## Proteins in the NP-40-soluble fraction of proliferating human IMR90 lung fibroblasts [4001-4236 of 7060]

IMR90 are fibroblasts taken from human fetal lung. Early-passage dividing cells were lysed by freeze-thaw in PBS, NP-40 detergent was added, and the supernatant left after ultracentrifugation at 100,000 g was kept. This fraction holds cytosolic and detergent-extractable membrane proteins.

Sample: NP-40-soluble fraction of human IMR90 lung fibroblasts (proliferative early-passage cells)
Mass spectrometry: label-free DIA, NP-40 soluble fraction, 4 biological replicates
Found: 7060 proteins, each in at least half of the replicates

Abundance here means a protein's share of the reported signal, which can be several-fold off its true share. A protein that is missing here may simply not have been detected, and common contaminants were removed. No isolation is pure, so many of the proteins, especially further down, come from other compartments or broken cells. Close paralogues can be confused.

Guanine nucleotide exchange factor VAV2 (VAV2) [P52735]: 42 ppm; Antigen peptide transporter 2 (TAP2) [X5CMH5]: 42 ppm; ADP-ribosylation factor-like protein 6-interacting protein 4 (ARL6IP4) [Q66PJ3]: 42 ppm; Solute carrier family 35 member E2B (SLC35E2B) [P0CK96]: 42 ppm; Legumain (LGMN) [Q99538]: 42 ppm; Voltage-dependent calcium channel subunit alpha-2/delta-1 (CACNA2D1) [P54289]: 42 ppm; Pyrroline-5-carboxylate reductase 3 (PYCR3) [Q53H96]: 42 ppm; E3 ubiquitin-protein ligase UHRF2 (UHRF2) [Q96PU4]: 42 ppm.
WD repeat-containing protein 11 (WDR11) [Q9BZH6]: 42 ppm; Exosome complex exonuclease RRP44 (DIS3) [Q9Y2L1]: 42 ppm; Trans-Golgi network integral membrane protein 2 (TGOLN2) [O43493]: 42 ppm; Adenosine deaminase (ADA) [P00813]: 42 ppm; Formin-like protein 2 (FMNL2) [Q96PY5]: 42 ppm; Elongation factor G, mitochondrial (GFM1) [Q96RP9]: 42 ppm; Ubiquitin carboxyl-terminal hydrolase 4 (USP4) [Q13107]: 41 ppm; Out at first protein homolog (OAF) [Q86UD1]: 41 ppm.
Ubiquinone biosynthesis O-methyltransferase, mitochondrial (COQ3) [Q9NZJ6]: 41 ppm; Cytochrome c oxidase assembly protein COX11, mitochondrial (COX11) [Q9Y6N1]: 41 ppm; Protein MANBAL (MANBAL) [Q9NQG1]: 41 ppm; Phosphatidylserine lipase ABHD16A (ABHD16A) [O95870]: 41 ppm; NADH dehydrogenase [ubiquinone] flavoprotein 3, mitochondrial (NDUFV3) [P56181]: 41 ppm; Uncharacterized protein KIAA0930 (KIAA0930) [Q6ICG6]: 41 ppm; Intron Large complex component GCFC2 (GCFC2) [P16383]: 41 ppm; SEC14 domain and spectrin repeat-containing protein 1 (SESTD1) [Q86VW0]: 41 ppm.
C2 domain-containing protein 5 (C2CD5) [Q86YS7]: 41 ppm; Calcium-binding and coiled-coil domain-containing protein 2 (CALCOCO2) [Q13137]: 41 ppm; Leucine-rich repeat-containing protein 41 (LRRC41) [Q15345]: 41 ppm; BSD domain-containing protein 1 (BSDC1) [Q9NW68]: 41 ppm; LIM and senescent cell antigen-like-containing domain protein 2 (LIMS2) [Q7Z4I7]: 41 ppm; E3 ubiquitin-protein ligase HECTD1 (HECTD1) [Q9ULT8]: 41 ppm; Pseudouridylate synthase TRUB1 (TRUB1) [Q8WWH5]: 41 ppm; Alpha-ketoglutarate-dependent dioxygenase alkB homolog 3 (ALKBH3) [Q96Q83]: 41 ppm.
Palmitoyltransferase ZDHHC6 (ZDHHC6) [Q9H6R6]: 41 ppm; Inactive glycosyltransferase 25 family member 3 (CERCAM) [Q5T4B2]: 41 ppm; E3 ubiquitin-protein ligase BRE1B (RNF40) [O75150]: 41 ppm; NACHT, LRR and PYD domains-containing protein 8 (NLRP8) [Q86W28]: 41 ppm; Desmin (DES) [P17661]: 41 ppm; Seipin (BSCL2) [Q96G97]: 41 ppm; F-box/WD repeat-containing protein 8 (FBXW8) [Q8N3Y1]: 41 ppm; Cold shock domain-containing protein C2 (CSDC2) [Q9Y534]: 41 ppm.
2-oxoglutarate and iron-dependent oxygenase domain-containing protein 2 (OGFOD2) [Q6N063]: 41 ppm; Molybdate-anion transporter (MFSD5) [Q6N075]: 41 ppm; Chronophin (PDXP) [Q96GD0]: 41 ppm; Vesicle transport protein SEC20 (BNIP1) [Q12981]: 41 ppm; Epsin-2 (EPN2) [O95208]: 41 ppm; Kelch repeat and BTB domain-containing protein 6 (KBTBD6) [Q86V97]: 41 ppm; Caspase recruitment domain-containing protein 19 (CARD19) [Q96LW7]: 41 ppm; NF-kappa-B inhibitor beta (NFKBIB) [Q15653]: 41 ppm.
E3 ubiquitin-protein ligase TRIM21 (TRIM21) [P19474]: 41 ppm; Plexin-D1 (PLXND1) [Q9Y4D7]: 41 ppm; STE20-related kinase adapter protein alpha (STRADA) [Q7RTN6]: 41 ppm; Dehydrogenase/reductase SDR family member 7B (DHRS7B) [Q6IAN0]: 41 ppm; SURP and G-patch domain-containing protein 1 (SUGP1) [Q8IWZ8]: 41 ppm; Transmembrane protein 231 (TMEM231) [Q9H6L2]: 41 ppm; Elongator complex protein 4 (ELP4) [Q96EB1]: 41 ppm; Serine/threonine-protein kinase 38-like (STK38L) [Q9Y2H1]: 41 ppm.
NTF2-related export protein 1 (NXT1) [Q9UKK6]: 41 ppm; A-kinase anchor protein 12 (AKAP12) [Q02952]: 41 ppm; TBC1 domain family member 9B (TBC1D9B) [Q66K14]: 41 ppm; Ubiquitin carboxyl-terminal hydrolase 11 (USP11) [P51784]: 41 ppm; UBAP1-MVB12-associated (UMA)-domain containing protein 1 (UMAD1) [C9J7I0]: 40 ppm; Protein BUD31 homolog (BUD31) [P41223]: 40 ppm; UDP-glucose 4-epimerase (GALE) [Q14376]: 40 ppm; ADP-ribosylation factor-related protein 1 (ARFRP1) [Q13795]: 40 ppm.
Coiled-coil domain-containing protein 117 (CCDC117) [Q8IWD4]: 40 ppm; Ras-related protein Rap-2c (RAP2C) [Q9Y3L5]: 40 ppm; Iron-sulfur cluster transfer protein NUBPL (NUBPL) [Q8TB37]: 40 ppm; Protein phosphatase 1 regulatory subunit 21 (PPP1R21) [Q6ZMI0]: 40 ppm; RNA polymerase-associated protein LEO1 (LEO1) [Q8WVC0]: 40 ppm; Alpha-1,3-mannosyl-glycoprotein 4-beta-N-acetylglucosaminyltransferase B (MGAT4B) [Q9UQ53]: 40 ppm; Xyloside xylosyltransferase 1 (XXYLT1) [Q8NBI6]: 40 ppm; Beta-1,4-galactosyltransferase 4 (B4GALT4) [O60513]: 40 ppm.
Serine/threonine-protein kinase TAO2 (TAOK2) [Q9UL54]: 40 ppm; Mediator of RNA polymerase II transcription subunit 31 (MED31) [Q9Y3C7]: 40 ppm; Opioid growth factor receptor (OGFR) [Q9NZT2]: 40 ppm; Prostaglandin E2 receptor EP2 subtype (PTGER2) [P43116]: 40 ppm; MAP kinase-activated protein kinase 2 (MAPKAPK2) [P49137]: 40 ppm; Bcl-2-associated transcription factor 1 (BCLAF1) [Q9NYF8]: 40 ppm; SLIT-ROBO Rho GTPase-activating protein 2 (SRGAP2) [O75044]: 40 ppm; Androgen-induced gene 1 protein (AIG1) [Q9NVV5]: 40 ppm.
Cofactor required for Sp1 transcriptional activation subunit 6 (A0A1W2PRB8): 40 ppm; Tetratricopeptide repeat protein 39B (TTC39B) [Q5VTQ0]: 40 ppm; Rabankyrin-5 (ANKFY1) [Q9P2R3]: 40 ppm; Mitochondrial inner membrane protein OXA1L (OXA1L) [Q15070]: 40 ppm; BAR/IMD domain-containing adapter protein 2 (BAIAP2) [Q9UQB8]: 40 ppm; Craniofacial development protein 1 (CFDP1) [Q9UEE9]: 40 ppm; Transport and Golgi organization protein 1 homolog (MIA3) [Q5JRA6]: 40 ppm; Small ribosomal subunit protein bS16m (MRPS16) [Q9Y3D3]: 40 ppm.
Elongator complex protein 1 (ELP1) [O95163]: 40 ppm; Collagen and calcium-binding EGF domain-containing protein 1 (CCBE1) [Q6UXH8]: 40 ppm; Protein FRG1 (FRG1) [Q14331]: 40 ppm; Cytosolic phospholipase A2 beta (PLA2G4B) [P0C869]: 40 ppm; Integrator complex assembly factor WDR73 (WDR73) [Q6P4I2]: 40 ppm; Ecotropic viral integration site 5 (EVI5) [A0A804HIC4]: 40 ppm; rRNA N(6)-adenosine-methyltransferase METTL5 (METTL5) [Q9NRN9]: 39 ppm; Beta-adrenergic receptor kinase 1 (GRK2) [P25098]: 39 ppm.
Arsenite methyltransferase (AS3MT) [Q9HBK9]: 39 ppm; HCG1818442, isoform CRA_a (MCRIP1) [I3L4Q0]: 39 ppm; Protein O-mannosyl-transferase 2 (POMT2) [Q9UKY4]: 39 ppm; Ribonuclease H2 subunit B (RNASEH2B) [Q5TBB1]: 39 ppm; Zinc finger protein DPF3 (DPF3) [Q92784]: 39 ppm; Zinc finger CCCH-type antiviral protein 1-like (ZC3HAV1L) [Q96H79]: 39 ppm; Kelch-like ECH-associated protein 1 (KEAP1) [Q14145]: 39 ppm; UPF0489 protein C5orf22 (C5orf22) [Q49AR2]: 39 ppm.
B-cell CLL/lymphoma 9-like protein (BCL9L) [Q86UU0]: 39 ppm; DNA-directed RNA polymerase III subunit RPC3 (POLR3C) [Q9BUI4]: 39 ppm; RING finger protein 11 (RNF11) [Q9Y3C5]: 39 ppm; Dephospho-CoA kinase domain-containing protein (DCAKD) [Q8WVC6]: 39 ppm; Phosphorylase b kinase regulatory subunit alpha, skeletal muscle isoform (PHKA1) [P46020]: 39 ppm; Kinetochore protein NDC80 homolog (NDC80) [O14777]: 39 ppm; G1/S-specific cyclin-D1 (CCND1) [P24385]: 39 ppm; T-cell immunomodulatory protein (ITFG1) [Q8TB96]: 39 ppm.
Glutathione hydrolase 7 (GGT7) [Q9UJ14]: 39 ppm; AP-5 complex subunit mu-1 (AP5M1) [Q9H0R1]: 39 ppm; ETS domain-containing transcription factor ERF (ERF) [P50548]: 39 ppm; Cytochrome c oxidase assembly protein COX14 (COX14) [Q96I36]: 39 ppm; Cysteine-rich secretory protein LCCL domain-containing 2 (CRISPLD2) [Q9H0B8]: 39 ppm; Mucolipin-1 (MCOLN1) [Q9GZU1]: 39 ppm; E3 ubiquitin-protein ligase RNF167 (RNF167) [Q9H6Y7]: 39 ppm; Signal-induced proliferation-associated protein 1 (SIPA1) [Q96FS4]: 39 ppm.
Focal adhesion kinase 1 (PTK2) [E7ESA6]: 39 ppm; TBC1 domain family member 23 (TBC1D23) [Q9NUY8]: 39 ppm; Caveolin-2 (CAV2) [P51636]: 39 ppm; Barrier-to-autointegration factor (BANF1) [O75531]: 39 ppm; 5'-AMP-activated protein kinase subunit beta-1 (PRKAB1) [Q9Y478]: 39 ppm; RNA polymerase II-associated factor 1 homolog (PAF1) [Q8N7H5]: 39 ppm; Beta-parvin (PARVB) [Q9HBI1]: 39 ppm; Dual specificity protein phosphatase 12 (DUSP12) [Q9UNI6]: 39 ppm.
Phosphorylase b kinase gamma catalytic chain, liver/testis isoform (PHKG2) [P15735]: 39 ppm; Alpha-tocopherol transfer protein-like (TTPAL) [Q9BTX7]: 39 ppm; 1-phosphatidylinositol 4,5-bisphosphate phosphodiesterase delta-1 (PLCD1) [P51178]: 39 ppm; G2/mitotic-specific cyclin-B1 (CCNB1) [P14635]: 39 ppm; EH domain-containing protein 3 (EHD3) [Q9NZN3]: 39 ppm; Protein misato homolog 1 (MSTO1) [Q9BUK6]: 39 ppm; Trimethyllysine dioxygenase, mitochondrial (TMLHE) [Q9NVH6]: 39 ppm; Ras-related protein Rab-23 (RAB23) [Q9ULC3]: 39 ppm.
Pre-mRNA-splicing factor SPF27 (BCAS2) [O75934]: 39 ppm; Ubiquitin carboxyl-terminal hydrolase 15 (USP15) [Q9Y4E8]: 39 ppm; Protein MON2 homolog (MON2) [Q7Z3U7]: 39 ppm; Propionyl-CoA carboxylase alpha chain, mitochondrial (PCCA) [P05165]: 38 ppm; Abscission/NoCut checkpoint regulator (ZFYVE19) [Q96K21]: 38 ppm; Phosphatidylinositol 4-kinase beta (PI4KB) [Q9UBF8]: 38 ppm; RILP-like protein 1 (RILPL1) [Q5EBL4]: 38 ppm; Pre-mRNA-splicing factor ATP-dependent RNA helicase DHX16 (DHX16) [O60231]: 38 ppm.
Mitochondrial ribonuclease P catalytic subunit (PRORP) [O15091]: 38 ppm; Ras-related protein Rab-7L1 (RAB29) [O14966]: 38 ppm; Thrombospondin-2 (THBS2) [P35442]: 38 ppm; TBC1 domain family member 24 (TBC1D24) [Q9ULP9]: 38 ppm; DNA ligase 1 (LIG1) [P18858]: 38 ppm; Sialate O-acetylesterase (SIAE) [Q9HAT2]: 38 ppm; Mitochondrial S-adenosylmethionine carrier protein (SLC25A26) [Q70HW3]: 38 ppm; Nidogen-1 (NID1) [P14543]: 38 ppm.
tRNA 2'-phosphotransferase 1 (TRPT1) [Q86TN4]: 38 ppm; Antiviral innate immune response effector IFIT1 (IFIT1) [P09914]: 38 ppm; ER degradation-enhancing alpha-mannosidase-like protein 1 (EDEM1) [Q92611]: 38 ppm; Serine/threonine-protein phosphatase 6 regulatory subunit 2 (PPP6R2) [O75170]: 38 ppm; Uracil-DNA glycosylase (UNG) [P13051]: 38 ppm; Mannosyl-oligosaccharide 1,2-alpha-mannosidase IB (MAN1A2) [O60476]: 38 ppm; Syntaxin-6 (STX6) [O43752]: 38 ppm; Receptor-type tyrosine-protein phosphatase F (PTPRF) [P10586]: 38 ppm.
NADH dehydrogenase [ubiquinone] iron-sulfur protein 6, mitochondrial (NDUFS6) [O75380]: 38 ppm; Pseudouridylate synthase RPUSD2 (RPUSD2) [Q8IZ73]: 38 ppm; Fanconi anemia group D2 protein (FANCD2) [Q9BXW9]: 38 ppm; Histone acetyltransferase p300 (EP300) [Q09472]: 38 ppm; Eukaryotic translation initiation factor 4E type 2 (EIF4E2) [O60573]: 38 ppm; Gamma-aminobutyric acid receptor-associated protein-like 1 (GABARAPL1) [Q9H0R8]: 38 ppm; Phosphoribosyl pyrophosphate synthase-associated protein 1 (PRPSAP1) [Q14558]: 38 ppm; Iduronate 2-sulfatase (IDS) [P22304]: 38 ppm.
Plexin-A1 (PLXNA1) [Q9UIW2]: 38 ppm; Protein HTATIP2 (HTATIP2) [Q9BUP3]: 38 ppm; G-protein coupled receptor 176 (GPR176) [Q14439]: 38 ppm; C-type lectin domain family 11 member A (CLEC11A) [Q9Y240]: 38 ppm; Coiled-coil domain-containing protein 92 (CCDC92) [Q53HC0]: 38 ppm; Coiled-coil domain-containing protein 22 (CCDC22) [O60826]: 38 ppm; Calcium-activated potassium channel subunit alpha-1 (KCNMA1) [Q12791]: 38 ppm; Equilibrative nucleoside transporter 1 (SLC29A1) [Q99808]: 38 ppm.
Jupiter microtubule associated homolog 2 (JPT2) [Q9H910]: 37 ppm; Biotin--protein ligase (HLCS) [P50747]: 37 ppm; Importin-8 (IPO8) [O15397]: 37 ppm; UDP-sugar transporter protein SLC35A5 (SLC35A5) [Q9BS91]: 37 ppm; Junctional adhesion molecule B (JAM2) [P57087]: 37 ppm; Nucleoporin 160 (NUP160) [A0A8V8NBT1]: 37 ppm; Mechanosensitive cation channel TMEM63A (TMEM63A) [O94886]: 37 ppm; Ribonuclease P protein subunit p38 (RPP38) [P78345]: 37 ppm.
Echinoderm microtubule-associated protein-like 4 (EML4) [Q9HC35]: 37 ppm; Nurim (NRM) [Q8IXM6]: 37 ppm; SWI/SNF-related matrix-associated actin-dependent regulator of chromatin subfamily D member 2 (SMARCD2) [Q92925]: 37 ppm; tRNA (34-2'-O)-methyltransferase regulator WDR6 (WDR6) [Q9NNW5]: 37 ppm; Calcium-binding and coiled-coil domain-containing protein 1 (CALCOCO1) [Q9P1Z2]: 37 ppm; 3-oxoacyl-[acyl-carrier-protein] synthase, mitochondrial (OXSM) [Q9NWU1]: 37 ppm; Calpain-5 (CAPN5) [O15484]: 37 ppm; Conserved oligomeric Golgi complex subunit 7 (COG7) [P83436]: 37 ppm.
ADP-ribosylation factor-like protein 6 (ARL6) [Q9H0F7]: 37 ppm; Ubiquitin carboxyl-terminal hydrolase BAP1 (BAP1) [Q92560]: 37 ppm; Complex I assembly factor TIMMDC1, mitochondrial (TIMMDC1) [Q9NPL8]: 37 ppm; Transcription initiation factor IIB (GTF2B) [Q00403]: 37 ppm; Cytoglobin (CYGB) [Q8WWM9]: 37 ppm; Cytosolic Fe-S cluster assembly factor NUBP1 (NUBP1) [P53384]: 37 ppm; TOM1-like protein 1 (TOM1L1) [O75674]: 37 ppm; Cytoplasmic phosphatidylinositol transfer protein 1 (PITPNC1) [Q9UKF7]: 37 ppm.
Myomegalin (PDE4DIP) [Q5VU43]: 37 ppm; Protein spinster homolog 1 (SPNS1) [Q9H2V7]: 37 ppm; Rhomboid domain-containing protein 2 (RHBDD2) [Q6NTF9]: 37 ppm; D-glucuronyl C5-epimerase (GLCE) [O94923]: 37 ppm; Serine/threonine-protein phosphatase 2A 65 kDa regulatory subunit A beta isoform (PPP2R1B) [P30154]: 37 ppm; Pleckstrin homology-like domain family A member 3 (PHLDA3) [Q9Y5J5]: 37 ppm; Thymosin beta-4 (TMSB4X) [P62328]: 37 ppm; CDGSH iron-sulfur domain-containing protein 1 (CISD1) [Q9NZ45]: 37 ppm.
Sulfite oxidase, mitochondrial (SUOX) [P51687]: 37 ppm; Mitofusin-2 (MFN2) [O95140]: 37 ppm; Nuclear factor interleukin-3-regulated protein (NFIL3) [Q16649]: 37 ppm; CDK-activating kinase assembly factor MAT1 (MNAT1) [P51948]: 37 ppm; Conserved oligomeric Golgi complex subunit 2 (COG2) [Q14746]: 37 ppm; Cullin-5 (CUL5) [Q93034]: 37 ppm; CCR4-NOT transcription complex subunit 1 (CNOT1) [A5YKK6]: 37 ppm; E3 ubiquitin-protein ligase MGRN1 (MGRN1) [O60291]: 37 ppm.
Polyamine-transporting ATPase 13A3 (ATP13A3) [A0A2R8Y635]: 37 ppm; DNA polymerase beta (POLB) [P06746]: 37 ppm; Histone-lysine N-methyltransferase SMYD3 (SMYD3) [Q9H7B4]: 37 ppm; Tetratricopeptide repeat protein 39C (TTC39C) [Q8N584]: 36 ppm; Nucleolar protein 6 (NOL6) [Q9H6R4]: 36 ppm; Lethal(2) giant larvae protein homolog 1 (LLGL1) [Q15334]: 36 ppm; ER lumen protein-retaining receptor 2 (KDELR2) [P33947]: 36 ppm; Cleavage and polyadenylation specificity factor subunit 1 (CPSF1) [Q10570]: 36 ppm.
Metastasis-associated protein MTA1 (MTA1) [Q13330]: 36 ppm; Serine/threonine-protein phosphatase 1 regulatory subunit 10 (PPP1R10) [Q96QC0]: 36 ppm; Serine/arginine repetitive matrix protein 2 (SRRM2) [Q9UQ35]: 36 ppm; Polycomb protein SUZ12 (SUZ12) [Q15022]: 36 ppm; G patch domain-containing protein 11 (GPATCH11) [Q8N954]: 36 ppm; Myelin expression factor 2 (MYEF2) [Q9P2K5]: 36 ppm; NAD(P)H oxidoreductase RTN4IP1, mitochondrial (RTN4IP1) [Q8WWV3]: 36 ppm; Necdin (NDN) [Q99608]: 36 ppm.
WD repeat-containing protein 3 (WDR3) [Q9UNX4]: 36 ppm; ORM1-like protein 1 (ORMDL1) [Q9P0S3]: 36 ppm; Protein prenyltransferase alpha subunit repeat-containing protein 1 (PTAR1) [Q7Z6K3]: 36 ppm; Phosphorylase b kinase regulatory subunit beta (PHKB) [Q93100]: 36 ppm.